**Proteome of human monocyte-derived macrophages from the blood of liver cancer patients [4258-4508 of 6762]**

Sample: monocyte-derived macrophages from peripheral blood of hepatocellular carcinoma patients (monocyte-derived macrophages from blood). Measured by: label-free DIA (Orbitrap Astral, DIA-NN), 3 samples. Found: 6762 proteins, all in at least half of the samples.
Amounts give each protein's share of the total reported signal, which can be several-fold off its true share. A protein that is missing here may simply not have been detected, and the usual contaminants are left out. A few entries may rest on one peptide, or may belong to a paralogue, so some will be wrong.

RPL29 [P47914]: 20 ppm; MBD1 [K7EN65]: 20 ppm; PPP4R3A [Q6IN85]: 20 ppm; AAK1 [A0A096LP25]: 20 ppm; GPR82 [Q96P67]: 20 ppm; DAXX [Q9UER7]: 20 ppm; TFPT [P0C1Z6]: 20 ppm; SLC15A3 [Q8IY34]: 20 ppm; SLC15A4 [Q8N697]: 20 ppm; MTIF3 [Q9H2K0]: 20 ppm; ZNF148 [Q9UQR1]: 20 ppm; ATP11B [Q9Y2G3]: 20 ppm; TBL1Y [Q9BQ87]: 20 ppm, found in 2 of 3; RNASE2 [P10153]: 20 ppm; CDK12 [Q9NYV4]: 20 ppm; HDDC2 [Q7Z4H3]: 20 ppm; NT5C [Q8TCD5]: 20 ppm.
IFNGR1 [P15260]: 20 ppm; RENBP [P51606]: 20 ppm; SIRT5 [Q9NXA8]: 20 ppm; POLE2 [P56282]: 20 ppm; RSBN1 [A0A087WWP8]: 20 ppm; CYP19A1 [P11511]: 20 ppm; EPN1 [Q9Y6I3]: 20 ppm; ATP9B [O43861]: 20 ppm; MED15 [Q96RN5]: 20 ppm; PPM1A [P35813]: 20 ppm; YTHDF3 [Q7Z739]: 20 ppm; YBEY [P58557]: 20 ppm; CNTRL [Q7Z7A1]: 20 ppm; WDR83OS [Q9Y284]: 20 ppm; SASH1 [O94885]: 20 ppm; SERPINA12 [Q8IW75]: 20 ppm; SLC30A9 [Q6PML9]: 20 ppm.
GRIN3B [O60391]: 20 ppm, found in 2 of 3; STX8 [Q9UNK0]: 20 ppm; DNAH17 [Q9UFH2]: 20 ppm; DNMT3A [A0A0C4DG02]: 20 ppm; KCNJ13 [H7C4D1]: 20 ppm; CNOT1 [A5YKK6]: 20 ppm; ITSN2 [Q9NZM3]: 20 ppm; SLC7A10 [Q9NS82]: 20 ppm; HP [P00738]: 20 ppm; IGLL5 [B9A064]: 20 ppm; PEX6 [Q13608]: 20 ppm; RNASEH2C [Q8TDP1]: 20 ppm; MAZ [P56270]: 20 ppm; EIPR1 [C9J0U9]: 20 ppm; SLC2A5 [P22732]: 19 ppm; ARID3B [Q8IVW6]: 19 ppm; CASP3 [P42574]: 19 ppm.
COG2 [Q14746]: 19 ppm; YY1 [P25490]: 19 ppm; Cofactor required for Sp1 transcriptional activation subunit 6 (A0A1W2PRB8): 19 ppm; DNASE1L1 [P49184]: 19 ppm; ANO10 [Q9NW15]: 19 ppm; C1orf50 [Q9BV19]: 19 ppm; IQSEC1 [Q6DN90]: 19 ppm; TMEM106A [Q96A25]: 19 ppm; TEX10 [Q9NXF1]: 19 ppm; MAFG [O15525]: 19 ppm; NHS [Q6T4R5]: 19 ppm; BRD2 [P25440]: 19 ppm; ALDH3B1 [P43353]: 19 ppm; HGH1 [Q9BTY7]: 19 ppm; TOR1B [O14657]: 19 ppm; ALDH3A2 [P51648]: 19 ppm; RAB11FIP1 [Q6WKZ4]: 19 ppm.
BRWD1 [Q9NSI6]: 19 ppm; DST [A0A0U1RQJ2]: 19 ppm; BRD9 [Q9H8M2]: 19 ppm; CCDC15 [Q0P6D6]: 19 ppm; DCAF7 [P61962]: 19 ppm; METTL14 [Q9HCE5]: 19 ppm; NARS2 [Q96I59]: 19 ppm; PPP6R1 [Q9UPN7]: 19 ppm; POLD1 [P28340]: 19 ppm; H2BC12 [O60814]: 19 ppm; CNOT7 [Q9UIV1]: 19 ppm, found in 2 of 3; RUNX3 [Q13761]: 19 ppm; SLC4A1AP [Q9BWU0]: 19 ppm; PLCG2 [P16885]: 19 ppm; PDK2 [Q15119]: 19 ppm; CDYL [Q9Y232]: 19 ppm; MFGE8 [Q08431]: 19 ppm.
NSFL1C [Q9UNZ2]: 19 ppm; TAF6 [P49848]: 19 ppm; NT5C3A [Q9H0P0]: 19 ppm; RAI1 [Q7Z5J4]: 19 ppm; DUSP11 [O75319]: 19 ppm; SMN1 [Q16637]: 19 ppm; PIEZO1 [Q92508]: 19 ppm; LRRC3C [A6NJW4]: 19 ppm; ZNF281 [Q9Y2X9]: 19 ppm; FOSL1 [P15407]: 19 ppm; STK25 [O00506]: 19 ppm; ZNF782 [Q6ZMW2]: 19 ppm, found in 2 of 3; KDM4A [O75164]: 19 ppm; TM7SF3 [Q9NS93]: 19 ppm; TRIM27 [P14373]: 19 ppm; PAPSS2 [O95340]: 19 ppm; JMJD1C [Q15652]: 19 ppm.
MICU1 [Q9BPX6]: 19 ppm; NCF4 [Q15080]: 19 ppm; CCDC144BP [Q3MJ40]: 19 ppm; PPIC [P45877]: 19 ppm; COMMD3-BMI1 [R4GMX3]: 19 ppm; GMPPA [Q96IJ6]: 19 ppm; B4GALT7 [Q9UBV7]: 19 ppm; FCGR2A [P12318]: 19 ppm; EPS8 [Q12929]: 19 ppm; MTFR1L [Q9H019]: 19 ppm; PRKAG1 [P54619]: 19 ppm; COPS3 [Q9UNS2]: 19 ppm; HEXIM1 [O94992]: 19 ppm; DDX49 [Q9Y6V7]: 19 ppm; EML2 [O95834]: 19 ppm; DNMT1 [P26358]: 19 ppm; VPS50 [Q96JG6]: 19 ppm.
SEC22A [Q96IW7]: 19 ppm; ARHGAP12 [Q1RLN5]: 19 ppm; DCAF13 [Q9NV06]: 19 ppm; CSNK1A1 [P48729]: 19 ppm; RASSF5 [Q8WWW0]: 19 ppm; 2-oxoisovalerate dehydrogenase subunit alpha (F5H5P2): 19 ppm; NME4 [H0Y6J0]: 19 ppm; CDK11A [Q5QPR3]: 19 ppm; MAP3K20 [Q9NYL2]: 19 ppm; RRM domain-containing protein (I3L521): 19 ppm; DRG1 [Q9Y295]: 19 ppm; MRGBP [Q9NV56]: 19 ppm; SHC1 [P29353]: 19 ppm; KLHL1 [Q9NR64]: 19 ppm; EED [A0A5F9ZI63]: 19 ppm; CCDC59 [Q9P031]: 19 ppm; TMEM65 [Q6PI78]: 19 ppm.
LILRA1 [O75019]: 19 ppm; RNF5 [Q99942]: 18 ppm; SLC38A1 [Q9H2H9]: 18 ppm; NFKB2 [Q00653]: 18 ppm; CD300A [Q9UGN4]: 18 ppm; BPTF [J3QQK4]: 18 ppm; URB2 [Q14146]: 18 ppm; SERPING1 [P05155]: 18 ppm; PAG1 [Q9NWQ8]: 18 ppm; CHMP1A [F5H875]: 18 ppm; ELOVL1 [Q9BW60]: 18 ppm; PAAF1 [Q9BRP4]: 18 ppm; LILRB1 [Q8NHL6]: 18 ppm; RSRC1 [C9JVB3]: 18 ppm; VPS39 [Q96JC1]: 18 ppm; SNF8 [Q96H20]: 18 ppm; MED4 [Q9NPJ6]: 18 ppm.
ACTR6 [Q9GZN1]: 18 ppm; AKNA [Q7Z591]: 18 ppm; NECTIN3 [Q9NQS3]: 18 ppm, found in 2 of 3; DPF3 [Q92784]: 18 ppm; EDEM1 [Q92611]: 18 ppm; POLR2J3 [E7EWC6]: 18 ppm; SLC25A25 [Q6KCM7]: 18 ppm; PRKAA1 [Q13131]: 18 ppm; TUBB8 [Q3ZCM7]: 18 ppm; KIF2A [O00139]: 18 ppm; EOGT [Q5NDL2]: 18 ppm; JUNB [P17275]: 18 ppm; PSPH [P78330]: 18 ppm; VCPIP1 [Q96JH7]: 18 ppm; ZNG1B [Q8IUF1]: 18 ppm; MICALL1 [Q8N3F8]: 18 ppm; NF1 [P21359]: 18 ppm.
TRMT1L [Q7Z2T5]: 18 ppm; REV3L [O60673]: 18 ppm, found in 2 of 3; RPUSD3 [Q6P087]: 18 ppm; PARVA [Q9NVD7]: 18 ppm; RPS19BP1 [Q86WX3]: 18 ppm; KIF22 [Q14807]: 18 ppm; GIT1 [Q9Y2X7]: 18 ppm; CCDC93 [Q567U6]: 18 ppm; PLXNA1 [Q9UIW2]: 18 ppm; INSR [P06213]: 18 ppm; LSM14A [Q8ND56]: 18 ppm; TAOK1 [Q7L7X3]: 18 ppm; HSD17B7 [P56937]: 18 ppm; SIX1 [Q15475]: 18 ppm, found in 2 of 3; CFAP20 [Q9Y6A4]: 18 ppm; KAT6A [Q92794]: 18 ppm; SYVN1 [Q86TM6]: 18 ppm.
PPARD [Q03181]: 18 ppm; NELFA [Q9H3P2]: 18 ppm; DLGAP4 [Q9Y2H0]: 18 ppm; PRKCB [P05771]: 18 ppm; GPAT4 [Q86UL3]: 18 ppm; LBP [P18428]: 18 ppm; KIN [O60870]: 18 ppm; VPS37A [Q8NEZ2]: 18 ppm; RAI14 [Q9P0K7]: 18 ppm; TFCP2 [Q12800]: 18 ppm; TAF4 [O00268]: 18 ppm; RASL10B [Q96S79]: 18 ppm, found in 2 of 3; C2CD5 [Q86YS7]: 18 ppm; MOB3A [Q96BX8]: 18 ppm; SULT1A3 [P0DMM9]: 18 ppm; FERMT2 [Q96AC1]: 18 ppm; POLD2 [P49005]: 18 ppm.
UBFD1 [O14562]: 18 ppm; DHX37 [Q8IY37]: 18 ppm; MED24 [F5GY88]: 18 ppm; DIMT1 [Q9UNQ2]: 18 ppm; LRRC57 [Q8N9N7]: 18 ppm; RNF126 [Q9BV68]: 18 ppm; DYNLT1 [P63172]: 18 ppm; CHPF2 [Q9P2E5]: 18 ppm; RASA4 [O43374]: 18 ppm; ZDHHC13 [Q8IUH4]: 18 ppm; PLEKHA5 [Q9HAU0]: 18 ppm; GTPBP6 [O43824]: 18 ppm; LUZP1 [Q86V48]: 18 ppm; KANK2 [Q63ZY3]: 18 ppm; NAAA [Q02083]: 18 ppm; MICALL2 [Q8IY33]: 18 ppm; NKAP [Q8N5F7]: 18 ppm.
SIGMAR1 [Q99720]: 18 ppm, found in 2 of 3; CTTNBP2NL [Q9P2B4]: 18 ppm; ZFP36L2 [P47974]: 18 ppm; CLEC3B [P05452]: 18 ppm; MPRIP [A0A494BZV2]: 18 ppm; RABEP2 [Q9H5N1]: 18 ppm; HPDL [Q96IR7]: 18 ppm; PFKFB4 [Q16877]: 18 ppm; SRP19 [P09132]: 18 ppm, found in 2 of 3; TRMT2A [Q8IZ69]: 18 ppm; RANBP10 [Q6VN20]: 18 ppm; SLC7A1 [P30825]: 17 ppm; POMGNT1 [Q8WZA1]: 17 ppm; KTI12 [Q96EK9]: 17 ppm; CNIH4 [Q9P003]: 17 ppm; YIPF2 [Q9BWQ6]: 17 ppm; OGFOD1 [Q8N543]: 17 ppm.
SLC25A23 [Q9BV35]: 17 ppm; SUGP1 [Q8IWZ8]: 17 ppm; CD163 [Q86VB7]: 17 ppm; GTF2B [Q00403]: 17 ppm; FNTA [P49354]: 17 ppm; SYP [P08247]: 17 ppm; PUDP [Q08623]: 17 ppm; CYBC1 [J3QLB7]: 17 ppm; ZNF598 [Q86UK7]: 17 ppm; PISD [Q9UG56]: 17 ppm, found in 2 of 3; NTPCR [Q9BSD7]: 17 ppm; REEP4 [Q9H6H4]: 17 ppm; GOT1 [P17174]: 17 ppm.